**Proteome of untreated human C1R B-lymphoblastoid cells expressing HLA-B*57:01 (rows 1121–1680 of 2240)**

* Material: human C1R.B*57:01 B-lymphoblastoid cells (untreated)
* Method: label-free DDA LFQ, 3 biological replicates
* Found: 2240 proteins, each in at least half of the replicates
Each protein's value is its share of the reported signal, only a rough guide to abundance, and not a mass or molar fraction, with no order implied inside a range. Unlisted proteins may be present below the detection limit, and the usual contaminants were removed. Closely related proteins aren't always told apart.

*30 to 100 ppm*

* AASDHPPT
* ABRACL
* ACACA
* ACBD3
* ACO1
* ADA
* ADD1
* ADI1
* ADK
* ADRM1
* AHCYL1/AHCYL2
* AK4
* AK6
* AKR7A2
* ALDH1B1
* ANXA1
* AP1G1
* AP1M1
* AP3B1
* AP3D1
* AP3M1
* APBB1IP
* APEH
* API5
* ARF4
* ARF5
* ARHGAP1
* ARHGEF2
* ARID3B
* ARL3
* ARL8B/ARL8A
* ASF1A
* ATOX1
* ATP5IF1
* ATP5MF
* ATP6V0D1
* ATP6V1C1
* BAG6
* BAX
* BCAS2
* BCAT1
* BLVRB
* BST2
* BTF3L4
* BUD31
* C9orf78
* CAB39
* CAMK2D/CAMK2A/CAMK2B
* CAPNS1
* CARHSP1
* CARM1
* CASP3
* CBFB
* CBL
* CCAR1
* CCDC50
* CCDC6
* CD22
* CD2AP
* CDC123
* CDC73
* CDK11A/CDK11B
* CDK2
* CDK5RAP3
* CDK6
* CEBPZ
* CHMP5
* CHTOP
* CIAPIN1
* CIRBP
* CLIP2
* CLPP
* CLPX
* CLTB
* CLUH
* CNOT1
* CNPY2
* CNPY3
* COLGALT1
* COMMD3
* COMT
* COPG2
* COPS2
* COPS3
* COPS8
* COX7A2
* CPOX
* CPPED1
* CPSF2
* CPSF3
* CRTAP
* CSNK2A2
* CTBP1
* CTSC
* CTSH
* CUL1
* CUL3
* CUTC
* CWC27
* CYP51A1
* CZIB
* DARS2
* DCAF13
* DCK
* DCTN3
* DCUN1D1
* DDI2
* DDX10
* DDX39B
* DDX42
* DDX49
* DDX50
* DDX52
* DECR1
* DHCR24
* DHFR
* DHX37
* DIABLO
* DIMT1
* DLST
* DNAAF5
* DNAJA3
* DNAJB1
* DNAJB6
* DNAJC2
* DNAJC8
* DNTTIP2
* DPF2
* DR1
* DYNC1I2
* DYNLL2
* DYNLRB1/DYNLRB2
* EBP
* ECHDC1
* ECHS1
* ECPAS
* EEF1A2
* EHD4
* EIF1
* EIF2AK2
* EIF2B1
* EIF2B3
* EIF2D
* EIF3M
* EIF4G2
* ELAC2
* EMD
* EMG1
* ENOPH1
* ENSA
* EPS15
* EPS15L1
* ERAP2
* EXOSC10
* EXOSC4
* EXOSC7
* FAF1
* FAM120A
* FAM136A
* FAM162A
* FANCI
* FHOD1
* FIP1L1
* FKBP11
* FKBP3
* FLNA
* FTL
* GAPVD1
* GAR1
* GATAD2A
* GBF1
* GCSH
* GDI1
* GET3
* GHITM
* GLMN
* GLRX5
* GLS
* GMFG
* GNAI2
* GNB2/GNB4
* GNL2
* GPS1
* GPX4
* GRK2/GRK3
* GTF2B
* GTF2F1
* GTSF1
* GYG1
* H1-3
* HACD3
* HBS1L
* HDHD5
* HELLS
* HGH1
* HINT2
* HLA-DPA1
* HLTF
* HM13
* HMOX2
* HNRNPH2
* HSPA14
* HSPA1B/HSPA1A
* HVCN1
* IARS2
* ICAM1
* IDE
* IER3IP1
* IFI30
* IGF2BP1
* IK
* IKZF3
* ILKAP
* INTS7
* IPO9
* IQGAP2
* IRF2BP2
* IRF8
* ISOC1
* ITGB7
* JPT2
* KIF11
* KIF2C
* KLC1
* KPNA1
* KRR1
* LARP4B
* LARP7
* LGALS3
* LIG1
* LIG3
* LIMA1
* LIMD2
* LMNA
* LRBA
* LRPAP1
* LRRC40
* LSM12
* LSM14A
* LSM2
* LSM3
* LSM4
* LSM8
* LTV1
* LYAR
* LYPLA1
* LYPLA2
* M6PR
* MAGT1
* MANF
* MAP2K2
* MBD2
* MBNL1
* MCMBP
* MCTS1
* MESD
* METAP1
* METAP2
* METTL3
* MFAP1
* MIX23
* MLEC
* MPST
* MRE11
* MRPL49
* MRPS22
* MS4A1
* MTA1
* MTCH2
* MTHFD1L
* MTHFD2
* MYCBP
* MYDGF
* NAA50
* NANS
* NAP1L4
* NAXE
* NCAPH
* NCKAP1L
* NCLN
* NDUFA13
* NDUFA4
* NDUFA5
* NDUFA8
* NDUFA9
* NDUFAB1
* NDUFAF2
* NDUFB10
* NDUFB11
* NDUFS3
* NDUFV2
* NFKB1
* NFKB2
* NFYC
* NHP2
* NIFK
* NIPSNAP1
* NIT2
* NLN
* NLRP2/NLRP7
* NOB1
* NOC3L
* NOC4L
* NOP14
* NOP16
* NPLOC4
* NRAS
* NSA2
* NSDHL
* NSF
* NUBP2
* NUCB1
* NUDCD2
* NUDT1
* NUFIP2
* NUP133
* NUP205
* NUP35
* NUP43
* NUP50
* NUP54
* NUP62
* OCIAD1
* OGA
* OGDH
* OGT
* OPA1
* OSTF1
* OTUB1
* P4HA1
* PAAF1
* PAFAH1B1
* PAFAH1B2
* PAFAH1B3
* PAPSS1
* PCID2
* PCNP
* PCYT1A
* PDCL3
* PELP1
* PFDN4
* PGM1
* PGP
* PIK3R4
* PIN4
* PIP4K2A
* PM20D2
* PMPCA
* PNO1
* POLA1
* POLDIP3
* POLE3
* POLR1C
* POLR1G
* POLR2B
* POLR2E
* PPAN
* PPIE
* PPIF
* PPP1CB
* PPP1CC
* PPP2R1B
* PPP2R2A
* PPP2R5D
* PPP3CA
* PPP5C
* PPP6R3
* PQBP1
* PREP
* PRKAR1A
* PRPF38A
* PRPF4
* PRPF40A
* PRPSAP2
* PSIP1
* PSMB10
* PSMB8
* PSMB9
* PSMD10
* PSME3IP1
* PSMF1
* PSMG2
* PTCD3
* PTPN1
* PTPN11
* PUM3
* PUS1
* PUS7
* RAB10
* RAB18
* RAB1A
* RAB2A
* RAB35
* RAB3GAP2
* RAB9A
* RABGGTB
* RAD21
* RALA
* RANBP3
* RAP1GDS1
* RASAL3
* RBM12
* RBM17
* RBM22
* RBM25
* RBM28
* RBM3
* RBM34
* RBM42
* RCL1
* REEP5
* REXO2
* RFC3
* RFC5
* RIDA
* RILPL2
* RNASEH2A
* RNASEH2C
* RNMT
* RNPEP
* RNPS1
* RPA3
* RPAP3
* RPRD1B
* RPS6KA3
* RRP15
* RRP7A
* RRS1
* RSU1
* S100A11
* SAMHD1
* SAMM50
* SAP18
* SASH3
* SBNO1
* SCAMP3
* SCFD1
* SCRN1
* SDF2L1
* SEC11A
* SEC23IP
* SEC61A1
* SEC63
* SEPHS1
* SERPINH1
* SETD3
* SF3A2
* SF3B4
* SF3B5
* SH3BGRL3
* SH3GL1
* SH3GLB1
* SHMT1
* SLC1A5
* SLC25A12
* SLC7A5
* SLTM
* SMAP2
* SMARCA2
* SMARCB1
* SMARCC2
* SMARCE1
* SMCHD1
* SMNDC1
* SNW1
* SNX2
* SOD2
* SP100
* SP140
* SP140L
* SPCS2
* SPCS3
* SRPRA
* SRRM1
* SRSF10
* SSR1
* STAU1
* STK10
* STOM
* STRBP
* SUCLA2
* SUCLG1
* SUMF2
* SUPT6H
* SURF4
* SYMPK
* TBCD
* TBL1XR1
* TBRG4
* TDRD6
* TERF2IP
* TES
* THOC2
* THOC3
* THOC6
* THUMPD1
* TIMM13
* TIMM44
* TIMM50
* TIMM8B
* TIPRL
* TMA16
* TMED10
* TMEM109
* TMX1
* TNPO3
* TOMM34
* TOR1AIP1
* TP53BP1
* TRA2A
* TRAPPC3
* TRMT6
* TRMT61A
* TSFM
* TSR1
* TUBA1C
* TUBB3
* TUBG1/TUBG2
* TXLNA
* UBA3
* UBA5
* UBE2G1
* UBE2O
* UBE2T
* UBE4A
* UBLCP1
* UBQLN1
* UBTF
* UBXN1
* UCK2
* UFD1
* UFL1
* UHRF1
* UQCRB
* UQCRFS1/UQCRFS1P1
* UQCRH
* URB1
* UTP14A
* UTP15
* UTP18
* UTP20
* UTP4
* VAMP8
* VASP
* VPS26A
* VPS29
* VPS4B
* WAS
* WBP11
* WDR18
* WDR3
* WDR36
* WDR75
* WDR77
* WNK1
* XPNPEP1
* ZC3HAV1
* ZMPSTE24
* ZRANB2
* ZW10